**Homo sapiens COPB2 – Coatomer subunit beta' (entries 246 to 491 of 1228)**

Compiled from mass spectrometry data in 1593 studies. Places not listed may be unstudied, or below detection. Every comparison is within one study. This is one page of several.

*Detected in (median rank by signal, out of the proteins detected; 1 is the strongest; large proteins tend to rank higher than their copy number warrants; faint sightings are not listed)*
- lung tumor: rank 400 of 4700 (5 studies, 170 to 690)
- gastric cancer cell lines: rank 500 of 7500 (1 study)
- astrocytes (Homo sapiens with Severe acute respiratory syndrome coronavirus 2): rank 430 of 5600 (1 study)
- K029A cells: rank 470 of 6600 (1 study)
- patient-derived tumoroids: rank 480 of 6600 (1 study)
- PC-3 cells: rank 450 of 5800 (10 studies, middle half 300 to 670)
- CD8+ CAR-T cells: rank 470 of 6400 (1 study)
- dermal fibroblasts: rank 430 of 5300 (10 studies, middle half 280 to 590)
- RPTEC/TERT1 cells: rank 340 of 3300 (2 studies, 310 to 380)
- CaOV3 cells: rank 420 of 5000 (1 study)
- LNCaP cells: rank 420 of 5000 (8 studies, middle half 280 to 570)
- breast tumor: rank 360 of 3700 (8 studies, middle half 340 to 600)
- MOLT-4 cells: rank 450 of 5600 (2 studies, 370 to 520)
- iPSC-derived myoblasts: rank 450 of 5700 (1 study)
- NCI-H1650 cells: rank 350 of 3300 (1 study)
- peripheral blood AML blasts: rank 440 of 5500 (1 study)
- neuroepithelial stem cells: rank 340 of 3200 (1 study)
- aortic smooth muscle cells: rank 440 of 5300 (1 study)
- PL-21 cells: rank 460 of 5700 (1 study)
- IMR-90 cells: rank 520 of 7500 (1 study)
- COR-L24 cells: rank 560 of 8500 (1 study)
- A549 cells (Homo sapiens with Influenza B virus): rank 450 of 5300 (1 study)
- neuroblastoma cells: rank 300 of 2300 (2 studies, 210 to 380)
- lymphoma cell lines: rank 590 of 9100 (1 study)
- small airway: rank 320 of 2600 (1 study)
- RKO cells: rank 450 of 5200 (9 studies, middle half 400 to 620)
- ES-2 cells: rank 430 of 4800 (1 study)
- DAOY cells: rank 480 of 5900 (2 studies, 440 to 510)
- neural stem cells: rank 570 of 8400 (2 studies, 370 to 760)
- medulloblastoma tumor: rank 570 of 8300 (1 study)
- LX-2 cells: rank 530 of 7300 (2 studies, 440 to 620)
- MKN cells: rank 300 of 2200 (1 study)
- QBI-293 cells: rank 520 of 7000 (1 study)
- endometrial stromal cells: rank 220 of 1300 (1 study)
- OPM-2 cells: rank 570 of 8100 (1 study)
- NCH82 cells: rank 320 of 2600 (1 study)
- BLM cells: rank 550 of 7700 (1 study)
- bone marrow mesenchymal progenitor cells: rank 370 of 3500 (1 study)
- A2780 cells: rank 540 of 7300 (3 studies, 500 to 550)
- prostate tumor xenograft: rank 250 of 1500 (1 study)
- organotypic epidermis: rank 520 of 6700 (1 study)
- KYSE-270 cells: rank 580 of 8300 (1 study)
- Panc-1 cells: rank 480 of 5600 (8 studies, middle half 390 to 600)
- VCaP cells: rank 510 of 6300 (2 studies, 500 to 520)
- peripheral blood leukocytes: rank 410 of 4100 (1 study)
- NIH:OVCAR-3 cells: rank 450 of 4900 (1 study)
- intestinal organoid monolayers (Homo sapiens with microbial community): rank 510 of 6300 (1 study)
- A549 cells (Homo sapiens with Human adenovirus C serotype 5): rank 480 of 5600 (1 study)
- 1411H cells: rank 290 of 2100 (1 study)
- monocyte-derived dendritic cells: rank 300 of 2100 (1 study)
- THP-1 cells (Homo sapiens with Semliki Forest virus): rank 450 of 4900 (1 study)
- Capan-2 cells: rank 320 of 2400 (3 studies, 290 to 370)
- ME-1 cells: rank 490 of 5800 (1 study)
- kidney tubules: rank 460 of 5000 (1 study)
- esophagus: rank 340 of 2800 (6 studies, 180 to 880)
- DU145 cells: rank 510 of 6200 (2 studies, 390 to 640)
- pancreatic ductal adenocarcinoma xenograft (Homo sapiens with Mus musculus): rank 340 of 2800 (1 study)
- SK-BR-3 cells: rank 490 of 5600 (3 studies, 180 to 1100)
- UT-7 cells: rank 500 of 5900 (1 study)
- UMRC-2 cells: rank 320 of 2400 (1 study)
- iPSC-derived cortical neurons: rank 480 of 5500 (2 studies, 230 to 740)
- A549 cells: rank 520 of 6200 (32 studies, middle half 370 to 610)
- SUIT-2.028 cells: rank 280 of 1700 (1 study)
- H4 cells: rank 480 of 5100 (1 study)
- OE19 cells: rank 380 of 3200 (1 study)
- THP-1 cells: rank 440 of 4400 (20 studies, middle half 380 to 530)
- JHOC-5 cells: rank 560 of 6900 (2 studies, 430 to 680)
- bone marrow mesenchymal stromal cells: rank 470 of 4800 (2 studies, 340 to 590)
- PL45 cells: rank 340 of 2500 (1 study)
- SU.86.86 cells: rank 600 of 7900 (1 study)
- H441 cells: rank 590 of 7600 (3 studies, 560 to 1000)
- BT-20 cells: rank 530 of 6000 (2 studies, 410 to 640)
- RCC4 cells: rank 540 of 6300 (1 study)
- granulosa cells: rank 430 of 4000 (4 studies, 360 to 890)
- KG-1a cells: rank 520 of 6000 (1 study)
- SW48 cells: rank 400 of 3400 (1 study)
- hCMEC/D3 cells: rank 500 of 5500 (2 studies, 460 to 550)
- CFPAC-1 cells: rank 320 of 2200 (2 studies, 280 to 350)
- skin-derived mast cells: rank 440 of 4100 (1 study)
- embryonic stem cells: rank 570 of 7100 (6 studies, 300 to 900)
- RD cells: rank 600 of 7700 (2 studies, 520 to 680)
- KMS-34 cells: rank 470 of 4700 (1 study)
- podocytes: rank 350 of 2700 (2 studies, 310 to 400)
- SKM-1 cells: rank 530 of 6000 (1 study)
- medulloblastoma: rank 600 of 7700 (2 studies, 540 to 660)
- RPMI-8226 cells: rank 540 of 6200 (2 studies, 400 to 680)
- memory T cells: rank 510 of 5500 (1 study)
- HK-2 cells (Homo sapiens with Severe acute respiratory syndrome coronavirus 2): rank 450 of 4300 (1 study)
- SW480 and SW620 cells: rank 420 of 3700 (1 study)
- SIG-M5 cells: rank 520 of 5800 (1 study)
- HT-29 cells: rank 580 of 7100 (6 studies, 310 to 1400)
- HAP1 cells: rank 580 of 7000 (12 studies, middle half 360 to 750)
- vertebra bone marrow: rank 510 of 5400 (1 study)
- iPSC-derived endothelial cells: rank 570 of 6700 (1 study)
- kidney tubulointerstitium: rank 570 of 6800 (1 study)
- KM12 cells: rank 510 of 5500 (2 studies, 480 to 540)
- UPMD2 cells: rank 390 of 3200 (1 study)
- jejunal enterocytes: rank 540 of 6200 (1 study)
- Hs 766T cells: rank 340 of 2400 (2 studies, 320 to 360)
- articular chondrocytes: rank 590 of 7200 (1 study)
- SK-MEL-28 cells: rank 580 of 7000 (2 studies, 360 to 800)
- A431 cells: rank 550 of 6200 (4 studies, 340 to 690)
- AGS cells: rank 500 of 5300 (3 studies, 460 to 630)
- LOUCY cells: rank 420 of 3600 (1 study)
- HCT116 cells: rank 500 of 5100 (34 studies, middle half 450 to 760)
- differentiated neurons: rank 400 of 3200 (1 study)
- ileum: rank 420 of 3500 (1 study)
- alveoli: rank 260 of 1400 (1 study)
- THP-1 macrophages: rank 440 of 4000 (10 studies, middle half 310 to 670)
- breast cell lines: rank 340 of 2300 (1 study)
- 786-O cells: rank 310 of 1900 (2 studies, 290 to 320)
- U2OS cells: rank 490 of 4800 (20 studies, middle half 370 to 680)
- SK-MEL-147 cells: rank 630 of 8000 (1 study)
- MCF7 cells: rank 460 of 4200 (37 studies, middle half 270 to 590)
- NCM460 cells: rank 260 of 1300 (1 study)
- T24 cells: rank 470 of 4400 (4 studies, 310 to 640)
- OV231 cells: rank 600 of 7200 (1 study)
- RD cells (Homo sapiens with Enterovirus A71): rank 360 of 2600 (1 study)
- EOL-1 cells: rank 540 of 5900 (1 study)
- intestinal organoids: rank 250 of 1200 (2 studies, 170 to 320)
- ML-2 cells: rank 540 of 5800 (1 study)
- MDA-MB-231 cells: rank 460 of 4100 (40 studies, middle half 340 to 580)
- HMy2.C1R cells: rank 630 of 7700 (1 study)
- SK-N-BE(2) cells: rank 580 of 6600 (2 studies, 550 to 610)
- induced pluripotent stem cells: rank 600 of 7000 (20 studies, middle half 500 to 990)
- CHP-212 cells: rank 310 of 1900 (1 study)
- A1847 cells: rank 480 of 4400 (1 study)
- HEK293A cells: rank 480 of 4400 (1 study)
- SH-SY5Y cells: rank 600 of 7100 (16 studies, middle half 460 to 760)
- embryo: rank 250 of 1200 (1 study)
- coronary artery smooth muscle cells: rank 430 of 3600 (2 studies, 410 to 460)
- bone marrow-derived mesenchymal stromal cells: rank 180 of 650 (1 study)
- A549-ACE2 cells: rank 540 of 5700 (3 studies, 200 to 1000)
- H292 cells: rank 300 of 1700 (1 study)
- OVCAR-3 cells: rank 620 of 7300 (3 studies, 290 to 690)
- CHLA-266 cells: rank 380 of 2700 (1 study)
- NT2-D1 cells: rank 500 of 4800 (1 study)
- astrocytes (Homo sapiens with Human immunodeficiency virus 1 with Severe acute respiratory syndrome coronavirus 2): rank 540 of 5600 (1 study)
- CCRF-CEM cells: rank 440 of 3600 (1 study)
- SK-OV-3 cells: rank 480 of 4400 (4 studies, 370 to 1000)
- A431/CCKBR cells: rank 430 of 3500 (1 study)
- 2102Ep cells: rank 410 of 3200 (1 study)
- NB4 cells: rank 510 of 4900 (2 studies, 480 to 540)
- HPB-ALL cells: rank 420 of 3200 (1 study)
- HPAF-II cells: rank 380 of 2700 (3 studies, 360 to 400)
- HUVEC-CS cells: rank 560 of 5900 (1 study)
- colon mucosa: rank 450 of 3700 (4 studies, 290 to 510)
- OCI-AML5 cells: rank 560 of 5900 (1 study)
- T-REx-293 cells: rank 620 of 7100 (2 studies, 530 to 700)
- CD34+ bone marrow cells: rank 470 of 4100 (1 study)
- cardiac fibroblasts: rank 420 of 3200 (2 studies, 150 to 680)
- pheochromocytoma cells: rank 440 of 3600 (1 study)
- trophoblast stem cells: rank 530 of 5200 (2 studies, 520 to 540)
- iPSC-derived podocytes: rank 430 of 3400 (1 study)
- AC16 cells (Homo sapiens with Severe acute respiratory syndrome coronavirus 2): rank 490 of 4400 (1 study)
- blood platelets: rank 380 of 2600 (4 studies, 250 to 820)
- SET-2 cells: rank 570 of 5900 (1 study)
- 22Rv1 cells: rank 530 of 5100 (9 studies, middle half 450 to 700)
- bronchial epithelial cells (Homo sapiens with Severe acute respiratory syndrome coronavirus 2): rank 540 of 5400 (1 study)
- induced neurons: rank 570 of 5900 (5 studies, 490 to 2500)
- CD4+ T cells: rank 530 of 5200 (4 studies, 470 to 980)
- OCI-AML2 cells: rank 540 of 5200 (2 studies, 520 to 560)
- U937 cells: rank 540 of 5400 (6 studies, 180 to 780)
- NCI-H660 cells: rank 720 of 9500 (1 study)
- 2-cell embryo: rank 580 of 6100 (1 study)
- ACHN cells: rank 440 of 3400 (1 study)
- LPS141 cells: rank 610 of 6600 (1 study)
- KG-1 cells: rank 580 of 6000 (1 study)
- trophectoderm-like cells: rank 700 of 8600 (1 study)
- thymus: rank 410 of 3100 (1 study)
- iPSC-derived cardioids: rank 510 of 4600 (1 study)
- iPSC-derived cardiac cells: rank 620 of 6800 (1 study)
- SK-N-SH cells (Homo sapiens with Japanese encephalitis virus): rank 420 of 3200 (1 study)
- limbal epithelial stem cells: rank 480 of 4100 (1 study)
- PC-3 and PC-3M cells: rank 380 of 2600 (1 study)
- MV4-11 cells: rank 600 of 6300 (6 studies, 470 to 650)
- SW480 cells: rank 610 of 6500 (9 studies, middle half 440 to 670)
- thyroid gland: rank 480 of 4000 (3 studies, 470 to 800)
- HFE cells: rank 310 of 1700 (1 study)
- LP-1 cells: rank 680 of 8100 (1 study)
- BPH1 cells: rank 300 of 1600 (1 study)
- bronchial epithelial cells (Homo sapiens with Severe acute respiratory syndrome-related coronavirus): rank 560 of 5400 (1 study)
- Huh7 cells: rank 610 of 6500 (14 studies, middle half 330 to 850)
- colon: rank 500 of 4300 (8 studies, middle half 380 to 740)
- HFF-1 cells: rank 520 of 4700 (4 studies, 280 to 710)
- mature monocyte-derived dendritic cells (Homo sapiens with human herpesvirus 2): rank 470 of 3800 (1 study)
- monocytes (Homo sapiens with Zika virus): rank 410 of 2800 (1 study)
- skull: rank 500 of 4200 (2 studies, 370 to 620)
- HepG2 cells: rank 580 of 5800 (21 studies, middle half 430 to 750)
- H9 embryonic stem cells: rank 520 of 4600 (1 study)
- Huh1 cells: rank 590 of 5900 (2 studies, 280 to 900)
- prefrontal cortex: rank 710 of 8500 (1 study)
- nasal mucosa: rank 380 of 2400 (2 studies, 360 to 390)
- HBLAK cells: rank 380 of 2400 (1 study)
- gastric tumor tissue immune cells: rank 310 of 1600 (1 study)
- pancreatic tumor stroma: rank 340 of 1900 (1 study)
- distal colon: rank 300 of 1600 (1 study)
- A375R cells: rank 580 of 5600 (1 study)
- Kasumi-1 cells: rank 520 of 4500 (3 studies, 460 to 530)
- HBEC3-KT cells: rank 530 of 4600 (1 study)
- pluripotent stem cells: rank 580 of 5600 (1 study)
- SK-N-BE(2) cells (Homo sapiens with Human alphaherpesvirus 3): rank 580 of 5600 (1 study)
- decidua: rank 340 of 1900 (1 study)
- cerebral organoids: rank 570 of 5400 (9 studies, middle half 440 to 790)
- iris: rank 410 of 2800 (1 study)
- MOLT-16 cells: rank 460 of 3400 (1 study)
- SUIT-2 cells: rank 380 of 2300 (2 studies, 370 to 380)
- MFM223 and MDA-MB-231 cells: rank 660 of 6900 (1 study)
- A549-ACE2 cells (Homo sapiens with Severe acute respiratory syndrome coronavirus 2): rank 590 of 5700 (3 studies, 190 to 1100)
- ALL-SIL cells: rank 450 of 3300 (1 study)
- adipocytes: rank 480 of 3700 (2 studies, 130 to 840)
- LS174T cells: rank 540 of 4700 (2 studies, 490 to 600)
- HEL92.1.7 cells: rank 600 of 5800 (1 study)
- THP-1 macrophages (Homo sapiens with Vaccinia virus): rank 670 of 7200 (1 study)
- mature monocyte-derived dendritic cells (Homo sapiens with human herpesvirus 1): rank 490 of 3800 (1 study)
- bronchial epithelial cells: rank 480 of 3700 (3 studies, 380 to 560)
- neural progenitor cells: rank 600 of 5700 (5 studies, 370 to 1100)
- OE33 cells: rank 540 of 4600 (2 studies, 290 to 790)
- lung: rank 440 of 3100 (11 studies, middle half 330 to 660)
- iPSC-derived cardiomyocytes: rank 540 of 4600 (8 studies, middle half 490 to 930)
- colorectal cancer organoids: rank 540 of 4600 (4 studies, 150 to 1400)
- H1299 cells: rank 690 of 7300 (3 studies, 670 to 1200)
- Ishikawa cells: rank 590 of 5400 (2 studies, 490 to 690)
- pelvis: rank 590 of 5400 (1 study)
- K562 cells: rank 620 of 5900 (24 studies, middle half 490 to 850)
- LNCaP-abl cells: rank 350 of 1900 (1 study)
- monocyte-derived mature dendritic cells (Homo sapiens with Human alphaherpesvirus 2): rank 500 of 3900 (1 study)
- MM.1S cells: rank 610 of 5600 (8 studies, middle half 530 to 750)
- RPE1 cells: rank 450 of 3000 (5 studies, 260 to 580)
- SK-N-SH cells (Homo sapiens with West Nile virus): rank 460 of 3200 (1 study)
- PEER cells: rank 470 of 3400 (1 study)
- MDA-MB-435 cells: rank 370 of 2000 (1 study)
- U-87 MG cells: rank 580 of 5200 (4 studies, 220 to 900)
- Caki-1 cells: rank 380 of 2200 (3 studies, 340 to 800)
- SK-MEL-2 cells: rank 660 of 6600 (1 study)
- mature monocyte-derived dendritic cells: rank 500 of 3800 (1 study)
- OCI-AML3 cells: rank 540 of 4300 (3 studies, 510 to 680)
- naive T cells: rank 600 of 5400 (1 study)
- PEO1 cells: rank 650 of 6300 (1 study)
- MO3.13 cells: rank 350 of 1800 (4 studies, 220 to 1100)
- LUHMES cells: rank 560 of 4700 (2 studies, 310 to 820)
- cytotrophoblast progenitor cells: rank 440 of 2900 (1 study)
- HMC3 cells: rank 740 of 8100 (2 studies, 600 to 880)
- keratinocytes: rank 530 of 4100 (6 studies, 280 to 820)
- HSB-2 cells: rank 480 of 3300 (1 study)
- iPS cells: rank 480 of 3400 (5 studies, 340 to 720)